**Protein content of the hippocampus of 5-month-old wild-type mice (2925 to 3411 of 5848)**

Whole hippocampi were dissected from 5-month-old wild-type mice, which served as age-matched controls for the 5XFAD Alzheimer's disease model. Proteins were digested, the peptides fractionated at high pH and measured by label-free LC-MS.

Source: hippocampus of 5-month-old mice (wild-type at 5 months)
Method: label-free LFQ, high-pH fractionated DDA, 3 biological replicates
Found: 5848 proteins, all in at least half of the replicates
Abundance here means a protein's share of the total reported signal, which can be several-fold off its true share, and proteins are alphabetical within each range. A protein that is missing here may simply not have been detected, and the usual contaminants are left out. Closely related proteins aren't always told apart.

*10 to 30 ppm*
2310061I04Rik protein (2310061I04Rik); Uncharacterized protein C2orf72 homolog (2810459M11Rik); Mth938 domain-containing protein (Aamdc); BRISC complex subunit Abraxas 2 (Abraxas2); Acyl-CoA-binding domain-containing protein 6 (Acbd6); Malonate--CoA ligase ACSF3, mitochondrial (Acsf3); Adhesion G protein-coupled receptor B1 (Adgrb1); Adhesion G protein-coupled receptor B3 (Adgrb3); Aftiphilin (Aftph); Alkyldihydroxyacetonephosphate synthase, peroxisomal (Agps); A-kinase anchor protein 10, mitochondrial (Akap10); A-kinase anchor protein 7 isoform gamma (Akap7); Alsin (Als2); AMP deaminase 3 (Ampd3); Ankyrin repeat domain 29 (Ankrd29); Ankyrin repeat domain 34A (Ankrd34a); Aminopeptidase N (Anpep); Amyloid-beta A4 precursor protein-binding family A member 2 (Apba2); Adenine phosphoribosyltransferase (Aprt); ADP-ribosylation factor GTPase-activating protein 2 (Arfgap2); Rho GTPase-activating protein 12 (Arhgap12); Rho guanine nucleotide exchange factor 17 (Arhgef17).
ADP-ribosylation factor-like protein 6-interacting protein 1 (Arl6ip1); Arylsulfatase B (Arsb); Splicing regulator ARVCF (Arvcf); Arginyl-tRNA--protein transferase 1 (Ate1); Autophagy-related protein 101 (Atg101); Cysteine protease ATG4B (Atg4b); Autophagy protein 5 (Atg5); Autophagy-related protein 9A (Atg9a); Calcium-transporting ATPase type 2C member 1 (Atp2c1); Ataxin-2 (Atxn2); BAG family molecular chaperone regulator 3 (Bag3); Barrier-to-autointegration factor (Banf1); Basal cell adhesion molecule (Bcam); Branched-chain-amino-acid aminotransferase, mitochondrial (Bcat2); 2-oxoisovalerate dehydrogenase subunit beta, mitochondrial (Bckdhb); BolA-like protein 2 (Bola2); Bromodomain-containing protein 2 (Brd2); Breast cancer metastasis-suppressor 1-like protein (Brms1l); BRO1 domain-containing protein BROX (Brox); Transcription factor BTF3 homolog 4 (Btf3l4); eIF5-mimic protein 1 (Bzw2); Carbonic anhydrase-related protein 10 (Ca10).
Voltage-dependent calcium channel gamma-2 subunit (Cacng2); Voltage-dependent calcium channel gamma-3 subunit (Cacng3); Calcium/calmodulin-dependent protein kinase type 1 (Camk1); Calcium-regulated heat stable protein 1 (Carhsp1); Caveolin-1 (Cav1); E3 ubiquitin-protein ligase CBL (Cbl); Coiled-coil domain-containing protein 127 (Ccdc127); Girdin (Ccdc88a); Coiled-coil domain-containing protein 93 (Ccdc93); Vacuolar fusion protein CCZ1 homolog (Ccz1); CD63 antigen (Cd63); Cdc42 effector protein 4 (Cdc42ep4); Cadherin-11 (Cdh11); Cyclin-dependent kinase 18 (Cdk18); Phosphatidate cytidylyltransferase 1 (Cds1); CUGBP Elav-like family member 1 (Celf1); Cadherin EGF LAG seven-pass G-type receptor 2 (Celsr2); Centrosomal protein 192 (Cep192); Cilia- and flagella-associated protein 36 (Cfap36); Charged multivesicular body protein 5 (Chmp5); Cold-inducible RNA-binding protein (Cirbp); H(+)/Cl(-) exchange transporter 6 (Clcn6).
Protein CLEC16A (Clec16a); Chloride intracellular channel protein 1 (Clic1); Calsyntenin-1 (Clstn1); Clavesin-2 (Clvs2); Carboxymethylenebutenolidase homolog (Cmbl); UMP-CMP kinase 2, mitochondrial (Cmpk2); CCHC-type zinc finger nucleic acid binding protein (Cnbp); CCR4-NOT transcription complex subunit 9 (Cnot9); Collagen alpha-1(IV) chain (Col4a1); COMM domain-containing protein 9 (Commd9); NADPH-dependent 3-demethoxyubiquinone 3-hydroxylase, mitochondrial (Coq7); Carboxypeptidase D (Cpd); Cytoplasmic polyadenylation element-binding protein 3 (Cpeb3); Protein disulfide isomerase Creld1 (Creld1); Rootletin (Crocc); Chondroitin sulfate proteoglycan 4 (Cspg4); CTP synthase 2 (Ctps2); Cytoglobin (Cygb); CXXC motif containing zinc binding protein (Czib); Disabled homolog 2-interacting protein (Dab2ip); Small ribosomal subunit protein mS29 (Dap3); Dynactin subunit 5 (Dctn5).
Putative hydrolase DDAH2 (Ddah2); Triacylglycerol hydrolase DDHD2 (Ddhd2); Probable ATP-dependent RNA helicase DDX46 (Ddx46); DENN domain-containing protein 10 (Dennd10); Deoxyguanosine kinase, mitochondrial (Dguok); Dehydrogenase/reductase SDR family member 7B (Dhrs7b); DIS3-like exonuclease 2 (Dis3l2); DmX-like protein 1 (Dmxl1); DnaJ homolog subfamily B member 4 (Dnajb4); DnaJ homolog subfamily C member 8 (Dnajc8); Dynein axonemal light chain 1 (Dnal1); Dedicator of cytokinesis protein 1 (Dock1); Protein DOP1B (Dop1b); Selenocysteine-specific elongation factor (Eefsec); Ephrin-B3 (Efnb3); EH domain-binding protein 1 (Ehbp1); Eukaryotic translation initiation factor 1 (Eif1); Translation initiation factor eIF2B subunit gamma (Eif2b3); Translation initiation factor eIF2B subunit delta (Eif2b4); Translation initiation factor eIF2B subunit epsilon (Eif2b5); ELAV-like protein 4 (Elavl4); Elongator complex protein 3 (Elp3).
Embigin (Emb); ER membrane protein complex subunit 3 (Emc3); Endoplasmic reticulum membrane protein complex subunit 7 (Emc7); Epidermal growth factor receptor kinase substrate 8 (Eps8); Ecotropic viral integration site 5 like (Evi5l); Exosome complex component RRP46 (Exosc5); Protein lifeguard 2 (Faim2); Protein FAM136A (Fam136a); Soluble lamin-associated protein of 75 kDa (Fam169a); Protein FAM210A (Fam210a); Protein FAM234B (Fam234b); Protein FAM241B (Fam241b); Protein FAM98A (Fam98a); F-box only protein 22 (Fbxo22); NADPH:adrenodoxin oxidoreductase, mitochondrial (Fdxr); Acidic fibroblast growth factor intracellular-binding protein (Fibp); FK506-binding protein 15 (Fkbp15); Fragile X messenger ribonucleoprotein 1 (Fmr1); Formin-binding protein 1-like (Fnbp1l); Glutamate carboxypeptidase 2 (Folh1); FSD1-like protein (Fsd1l); Gamma-aminobutyric acid receptor subunit beta-2 (Gabrb2).
Guanidinoacetate N-methyltransferase (Gamt); Glycine amidinotransferase, mitochondrial (Gatm); Glucose-fructose oxidoreductase domain-containing protein 1 (Gfod1); GDP-L-fucose synthase (Gfus); Geranylgeranyl pyrophosphate synthase (Ggps1); Guanine nucleotide-binding protein G(I)/G(S)/G(O) subunit gamma-10 (Gng10); Guanine nucleotide-binding protein G(I)/G(S)/G(O) subunit gamma-5 (Gng5); Golgin subfamily A member 7 (Golga7); Glycerophosphocholine phosphodiesterase GPCPD1 (Gpcpd1); G-protein coupled receptor family C group 5 member B (Gprc5b); G-protein-signaling modulator 1 (Gpsm1); Glutamate receptor (Gria4); Glutamate receptor ionotropic, delta-1 (Grid1); Glutamate receptor ionotropic, kainate 2 (Grik2); G protein-coupled receptor kinase 6 (Grk6); General transcription factor 3C polypeptide 1 (Gtf3c1); Histone H1.1 (H1-1); Holocytochrome c-type synthase (Hccs); Histone deacetylase 11 (Hdac11); Histone deacetylase 2 (Hdac2); Protein deacetylase HDAC6 (Hdac6); 5'-deoxynucleotidase HDDC2 (Hddc2).
HEAT repeat-containing protein 5B (Heatr5b); E3 ubiquitin-protein ligase HECTD3 (Hectd3); Probable E3 ubiquitin-protein ligase HERC4 (Herc4); Beta-hexosaminidase subunit alpha (Hexa); Histamine N-methyltransferase (Hnmt); 11-beta-hydroxysteroid dehydrogenase 1 (Hsd11b1); Hydroxysteroid dehydrogenase-like protein 2 (Hsdl2); Heat shock 70 kDa protein 13 (Hspa13); Hsp70-binding protein 1 (Hspbp1); 17S U2 SnRNP complex component HTATSF1 (Htatsf1); Iron-sulfur cluster assembly factor IBA57, mitochondrial (Iba57); Immunoglobulin superfamily member 21 (Igsf21); Immunoglobulin-like domain-containing receptor 2 (Ildr2); Scaffold protein ILK (Ilk); Phosphatidylinositide phosphatase SAC2 (Inpp5f); Probable E3 ubiquitin-protein ligase IRF2BPL (Irf2bpl); E3 ubiquitin-protein ligase Itchy (Itch); T-cell immunomodulatory protein (Itfg1); Katanin p60 ATPase-containing subunit A-like 1 (Katnal1); Potassium voltage-gated channel subfamily A member 4 (Kcna4); Voltage-gated potassium channel KCNC1 (Kcnc1); Voltage-gated potassium channel KCNC2 (Kcnc2).
A-type potassium channel modulatory protein KCNIP2 (Kcnip2); Kv channel-interacting protein 4 (Kcnip4); G protein-activated inward rectifier potassium channel 1 (Kcnj3); Kinase D-interacting substrate of 220 kDa (Kidins220); Kelch-like protein 22 (Klhl22); Importin subunit alpha-7 (Kpna6); Laminin subunit alpha-1 (Lama1); Lysocardiolipin acyltransferase 1 (Lclat1); Inner nuclear membrane protein Man1 (Lemd3); Leucine-rich repeat LGI family member 2 (Lgi2); LHFPL tetraspan subfamily member 4 protein (Lhfpl4); LIM and calponin homology domains-containing protein 1 (Limch1); Lysophospholipid acyltransferase LPCAT4 (Lpcat4); Acyl-CoA:lysophosphatidylglycerol acyltransferase 1 (Lpgat1); Volume-regulated anion channel subunit LRRC8C (Lrrc8c); Luc7-like protein 3 (Luc7l3); Ly-6/neurotoxin-like protein 1 (Lynx1); ADP-ribose glycohydrolase MACROD2 (Macrod2); Microtubule-associated serine/threonine-protein kinase 1 (Mast1); Malonyl-CoA-acyl carrier protein transacylase, mitochondrial (Mcat); LRP chaperone MESD (Mesd); Methionine aminopeptidase 1 (Metap1).
Malonyl-CoA decarboxylase, mitochondrial (Mlycd); Corrinoid adenosyltransferase MMAB (Mmab); MMS19 nucleotide excision repair protein homolog (Mms19); Large ribosomal subunit protein uL13m (Mrpl13); Large ribosomal subunit protein bL28m (Mrpl28); Large ribosomal subunit protein mL45 (Mrpl45); Large ribosomal subunit protein bL9m (Mrpl9); Small ribosomal subunit protein mS34 (Mrps34); Small ribosomal subunit protein uS9m (Mrps9); RNA-binding protein Musashi homolog 2 (Msi2); Phosphatidylinositol-3-phosphate phosphatase MTMR7 (Mtmr7); Mitochondrial transcription rescue factor 1 (Mtres1); Protein MTSS 2 (Mtss2); E3 ubiquitin-protein ligase MYCBP2 (Mycbp2); MYG1 exonuclease (Myg1); Myosin light chain kinase, smooth muscle (Mylk); N-alpha-acetyltransferase 10 (Naa10); N-alpha-acetyltransferase 50 (Naa50); NAC-alpha domain-containing protein 1 (Nacad); Nuclear cap-binding protein subunit 1 (Ncbp1); Nuclear receptor coactivator 5 (Ncoa5); Nicastrin (Ncstn).
NADH dehydrogenase [ubiquinone] 1 alpha subcomplex assembly factor 4 (Ndufaf4); N-terminal EF-hand calcium-binding protein 1 (Necab1); Protein kinase C-binding protein NELL2 (Nell2); NHS-like protein 2 (Nhsl2); Nucleolar and coiled-body phosphoprotein 1 (Nolc1); Neuropilin-1 (Nrp1); Sterol-4-alpha-carboxylate 3-dehydrogenase, decarboxylating (Nsdhl); Nuclear pore complex protein Nup98-Nup96 (Nup98); Opioid growth factor receptor (Ogfr); Optic atrophy 3 protein homolog (Opa3); Protein OS-9 (Os9); Oxysterol-binding protein-related protein 2 (Osbpl2); P2Y purinoceptor 12 (P2ry12); Platelet-activating factor acetylhydrolase IB subunit alpha1 (Pafah1b3); Peptidyl-glycine alpha-amidating monooxygenase (Pam); Mitochondrial import inner membrane translocase subunit TIM16 (Pam16); 4'-phosphopantetheine phosphatase (Pank4); Bifunctional 3'-phosphoadenosine 5'-phosphosulfate synthase 1 (Papss1); Poly(rC)-binding protein 3 (Pcbp3); Protocadherin gamma A12 (Pcdhga12); PEST proteolytic signal-containing nuclear protein (Pcnp); 2',5'-phosphodiesterase 12 (Pde12).
Peflin (Pef1); Peroxisomal membrane protein PEX14 (Pex14); Peroxisomal biogenesis factor 19 (Pex19); Prefoldin subunit 1 (Pfdn1); Prefoldin subunit 6 (Pfdn6); Phosphoglycerate mutase 2 (Pgam2); GPI inositol-deacylase (Pgap1); Phagosome assembly factor 1 (Phaf1); Histone lysine demethylase PHF8 (Phf8); Phosphatidylinositol 4-kinase type 2-alpha (Pi4k2a); Phosphatidylinositol 3-kinase regulatory subunit alpha (Pik3r1); Type 2 phosphatidylinositol 4,5-bisphosphate 4-phosphatase (Pip4p2); Phosphatidylinositol 4-phosphate 5-kinase type-1 beta (Pip5k1b); Phosphoinositide phospholipase C (Plcb4); 1-phosphatidylinositol 4,5-bisphosphate phosphodiesterase eta-1 (Plch1); Pleckstrin homology domain-containing family A member 6 (Plekha6); Pleckstrin homology domain-containing family B member 1 (Plekhb1); Pleiotropic regulator 1 (Plrg1); Plastin-1 (Pls1); Plexin-C1 (Plxnc1); Plexin-D1 (Plxnd1); Probable thioesterase PNKD (Pnkd).
PNMA family member 8B (Pnma8b); Calcium-independent phospholipase A2-gamma (Pnpla8); Pyridoxine-5'-phosphate oxidase (Pnpo); Protein O-glucosyltransferase 1 (Poglut1); Protein O-glucosyltransferase 3 (Poglut3); DNA-directed RNA polymerase II subunit RPB2 (Polr2b); DNA-directed RNA polymerases I, II, and III subunit RPABC3 (Polr2h); Apoptosis-stimulating of p53 protein 1 (Ppp1r13b); Serine/threonine-protein phosphatase 2A 55 kDa regulatory subunit B delta isoform (Ppp2r2d); Serine/threonine-protein phosphatase 2A 56 kDa regulatory subunit beta isoform (Ppp2r5b); Serine/threonine-protein phosphatase 4 catalytic subunit (Ppp4c); 5'-AMP-activated protein kinase catalytic subunit alpha-2 (Prkaa2); cGMP-dependent protein kinase 1 (Prkg1); Proteasome activator complex subunit 3 (Psme3); Proteasome assembly chaperone 1 (Psmg1); Small ribosomal subunit protein mS39 (Ptcd3); Prostaglandin reductase 2 (Ptgr2); Tyrosine-protein phosphatase non-receptor type 1 (Ptpn1); Receptor-type tyrosine-protein phosphatase-like N (Ptprn); Pumilio homolog 1 (Pum1); Purine-rich element-binding protein gamma (Purg); tRNA pseudouridine synthase-like 1 (Pusl1).
Partner of Y14 and mago (Pym1); Ester hydrolase C11orf54 homolog (Q91V76); Ras-related protein Rab-24 (Rab24); Ras-related protein Rab-2B (Rab2b); Ras-related protein Rab-9A (Rab9a); Ras-related protein Rab-9B (Rab9b); Rab5 GDP/GTP exchange factor (Rabgef1); Ran-binding protein 9 (Ranbp9); RNA binding protein fox-1 homolog 2 (Rbfox2); RNA-binding motif protein, X-linked 2 (Rbmx2); E3 ubiquitin-protein ligase RBX1 (Rbx1); Calcipressin-1 (Rcan1); Receptor expression-enhancing protein 1 (Reep1); GTP-binding protein REM 2 (Rem2); RalBP1-associated Eps domain-containing protein 2 (Reps2); Regulator of G-protein signaling 10 (Rgs10); Mitochondrial Rho GTPase 2 (Rhot2); Regulating synaptic membrane exocytosis protein 2 (Rims2); Retinaldehyde-binding protein 1 (Rlbp1); Required for meiotic nuclear division protein 1 homolog (Rmnd1); RNA-binding protein with serine-rich domain 1 (Rnps1); Ribosomal protein S6 kinase alpha-2 (Rps6ka2).
Ribosomal protein S6 kinase alpha-3 (Rps6ka3); Ras suppressor protein 1 (Rsu1); Scaffold attachment factor B2 (Safb2); U4/U6.U5 tri-snRNP-associated protein 1 (Sart1); Lysosome membrane protein 2 (Scarb2); Sodium channel protein type 1 subunit alpha (Scn1a); Sodium channel protein type 8 subunit alpha (Scn8a); N-terminal kinase-like protein (Scyl1); Translocation protein SEC63 homolog (Sec63); Protein sel-1 homolog 1 (Sel1l); Actin-histidine N-methyltransferase (Setd3); Seizure 6-like protein (Sez6l); Small glutamine-rich tetratricopeptide repeat-containing protein beta (Sgtb); SH2B adapter protein 1 (Sh2b1); Protein shisa-4 (Shisa4); Superkiller complex protein 3 (Skic3); Proton-coupled zinc antiporter SLC30A9, mitochondrial (Slc30a9); Zinc transporter ZIP10 (Slc39a10); Zinc transporter ZIP12 (Slc39a12); Anion exchange protein 3 (Slc4a3); Sodium- and chloride-dependent glycine transporter 1 (Slc6a9); SRA stem-loop-interacting RNA-binding protein, mitochondrial (Slirp).
SWI/SNF-related matrix-associated actin-dependent regulator of chromatin subfamily A member 2 (Smarca2); U5 small nuclear ribonucleoprotein 40 kDa protein (Snrnp40); Small nuclear ribonucleoprotein F (Snrpf); Beta-1-syntrophin (Sntb1); NHP2-like protein 1 (Snu13); SNW domain-containing protein 1 (Snw1); Sorting nexin-7 (Snx7); Signal peptidase complex subunit 2 (Spcs2); Spondin-1 (Spon1); Serine/arginine-rich splicing factor 10 (Srsf10); Translocon-associated protein subunit delta (Ssr4); FACT complex subunit SSRP1 (Ssrp1); STAM-binding protein (Stambp); Signal transducer and activator of transcription 3 (Stat3); Signal transducer and activator of transcription 5B (Stat5b); Syntaxin-16 (Stx16); Syntaxin-8 (Stx8); SURP and G-patch domain-containing protein 2 (Sugp2); Transcription elongation factor SPT5 (Supt5h); ATP-dependent RNA helicase SUPV3L1, mitochondrial (Supv3l1); Synaptotagmin-11 (Syt11); Phosphatidate cytidylyltransferase, mitochondrial (Tamm41).
Threonine--tRNA ligase, mitochondrial (Tars2); Tubulin-specific chaperone A (Tbca); Transducin beta-like protein 2 (Tbl2); FAST kinase domain-containing protein 4 (Tbrg4); Transcription elongation factor A protein-like 3 (Tceal3); T-complex protein 11-like protein 1 (Tcp11l1); Calcineurin B homologous protein 3 (Tesc); Fructose-2,6-bisphosphatase TIGAR (Tigar); Transketolase-like protein 1 (Tktl1); Transmembrane 9 superfamily member 4 (Tm9sf4); Transmembrane and coiled-coil domains protein 2 (Tmcc2); Novel acetylcholine receptor chaperone (Tmem35a); Transmembrane protein 9B (Tmem9b); TATA element modulatory factor (Tmf1); Thioredoxin-related transmembrane protein 1 (Tmx1); Mitochondrial import receptor subunit TOM6 homolog (Tomm6); Transformer-2 protein homolog beta (Tra2b); Trafficking protein particle complex subunit 1 (Trappc1); Trafficking protein particle complex subunit 12 (Trappc12); Trafficking protein particle complex subunit 4 (Trappc4); Trafficking protein particle complex subunit 5 (Trappc5); Trafficking protein particle complex subunit 6B (Trappc6b).
E3 ubiquitin-protein ligase TRIP12 (Trip12); Transient receptor potential cation channel subfamily V member 2 (Trpv2); Hamartin (Tsc1); Tetratricopeptide repeat protein 1 (Ttc1); Tetratricopeptide repeat protein 19, mitochondrial (Ttc19); Tetratricopeptide repeat protein 39C (Ttc39c); Tetratricopeptide repeat protein 9B (Ttc9b); Thioredoxin, mitochondrial (Txn2); Thioredoxin domain-containing protein 17 (Txndc17); Splicing factor U2AF 35 kDa subunit (U2af1); Ubiquitin-conjugating enzyme E2 Z (Ube2z); Ubiquitin-protein ligase E3B (Ube3b); E3 ubiquitin-protein ligase (Ubr1); Nucleolar transcription factor 1 (Ubtf); UBX domain-containing protein 7 (Ubxn7); Ubiquitin-fold modifier-conjugating enzyme 1 (Ufc1); Ubiquinol-cytochrome c reductase complex assembly factor 1 (Uqcc1); Ubiquinol-cytochrome c reductase complex assembly factor 2 (Uqcc2); Uroporphyrinogen decarboxylase (Urod); Ubiquitin carboxyl-terminal hydrolase 10 (Usp10); Ubiquitin carboxyl-terminal hydrolase 4 (Usp4); Ubiquitin carboxyl-terminal hydrolase 47 (Usp47).
Vesicle-associated membrane protein 7 (Vamp7); Spermatogenesis-defective protein 39 homolog (Vipas39); Vacuolar protein-sorting-associated protein 25 (Vps25); Vacuolar protein sorting-associated protein 33A (Vps33a); Vacuolar protein-sorting-associated protein 36 (Vps36); WASH complex subunit 4 (Washc4); WD repeat-containing protein 11 (Wdr11); WD repeat-containing protein 26 (Wdr26); WD repeat-containing protein 41 (Wdr41); Serine/threonine-protein kinase WNK1 (Wnk1); Exportin-T (Xpot); Zinc finger C2HC domain-containing protein 1A (Zc2hc1a); Protein zer-1 homolog (Zer1); Zinc finger FYVE domain-containing protein 1 (Zfyve1); DBIRD complex subunit ZNF326 (Znf326); Zinc finger protein 512 (Znf512); Zinc finger protein 638 (Znf638); Zinc finger ZZ-type and EF-hand domain-containing protein 1 (Zzef1).

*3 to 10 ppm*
Putative protein-lysine deacylase ABHD14B (Abhd14b); Costars family protein ABRACL (Abracl); Acyl-CoA dehydrogenase family member 11 (Acad11); Actin-like protein 6B (Actl6b); ADP-ribosylation factor-like protein 6 (Arl6); Armadillo repeat-containing X-linked protein 3 (Armcx3); Cystathionine beta-synthase (Cbs); Cholecystokinin (Cck); Centrin-2 (Cetn2); Choline O-acetyltransferase (Chat); Oxygen-dependent coproporphyrinogen-III oxidase, mitochondrial (Cpox).
ATP synthase subunit s, mitochondrial (Dmac2l); Dipeptidyl peptidase 8 (Dpp8); Dual specificity tyrosine-phosphorylation-regulated kinase 1A (Dyrk1a); Endothelial differentiation-related factor 1 (Edf1); Tissue factor (F3); Golgi-specific brefeldin A-resistance guanine nucleotide exchange factor 1 (Gbf1); Cytokine-like nuclear factor N-PAC (Glyr1); Golgin subfamily A member 4 (Golga4); Guanylate cyclase soluble subunit alpha-1 (Gucy1a1); HECT-type E3 ubiquitin transferase (Herc1); Protein HID1 (Hid1).
Integrin alpha-M (Itgam); Integrin beta-8 (Itgb8); Laminin subunit alpha-2 (Lama2); LanC-like protein 3 (Lancl3); Lysophospholipase-like protein 1 (Lyplal1); m-AAA protease-interacting protein 1, mitochondrial (Maip1); Mitogen-activated protein kinase 9 (Mapk9); Megakaryocyte-associated tyrosine-protein kinase (Matk); Protein MIX23 (Mix23); Large ribosomal subunit protein uL30m (Mrpl30); Large ribosomal subunit protein mL40 (Mrpl40).
Small ribosomal subunit protein uS7m (Mrps7); Netrin-G1 (Ntng1); Protein numb homolog (Numb); Retinal rod rhodopsin-sensitive cGMP 3',5'-cyclic phosphodiesterase subunit delta (Pde6d); Sister chromatid cohesion protein PDS5 homolog B (Pds5b); GPI-anchor transamidase (Pigk); Phosphatidylinositol 4-phosphate 5-kinase type-1 alpha (Pip5k1a); Pleckstrin homology domain containing, family A member 5 (Plekha5); Plasminogen receptor (KT) (Plgrkt); Phospholipid phosphatase 1 (Plpp1); RalA-binding protein 1 (Ralbp1).
Probable arginine--tRNA ligase, mitochondrial (Rars2); RILP-like protein 1 (Rilpl1); Rho family-interacting cell polarization regulator 1 (Ripor1); Regulator of microtubule dynamics protein 1 (Rmdn1); E3 ubiquitin-protein ligase RNF126 (Rnf126); Ribosomal protein eL22-like 1 (Rpl22l1); NAD(P)H oxidoreductase RTN4IP1, mitochondrial (Rtn4ip1); Selenide, water dikinase 1 (Sephs1); Glia-derived nexin (Serpine2); Sphingosine-1-phosphate lyase 1 (Sgpl1); SHC-transforming protein 3 (Shc3).
Superkiller complex protein 8 (Skic8); Na(+)/dicarboxylate cotransporter 3 (Slc13a3); Sodium/potassium/calcium exchanger 4 (Slc24a4); Essential MCU regulator, mitochondrial (Smdt1); Serine/arginine-rich splicing factor 5 (Srsf5); Stathmin-2 (Stmn2); Syntaxin-4 (Stx4); Transforming acidic coiled-coil-containing protein 1 (Tacc1); Translational activator of cytochrome c oxidase 1 (Taco1); Tensin-1 (Tns1); Mitochondrial import receptor subunit TOM5 homolog (Tomm5).
Tumor necrosis factor receptor type 1-associated DEATH domain protein (Tradd); Tumor protein p53-inducible protein 11 (Trp53i11); Tetratricopeptide repeat protein 9A (Ttc9); E3 ubiquitin-protein ligase UBR3 (Ubr3); Ubiquitin carboxyl-terminal hydrolase 19 (Usp19); Vam6/Vps39-like protein (Vps39); Centromere/kinetochore protein zw10 homolog (Zw10).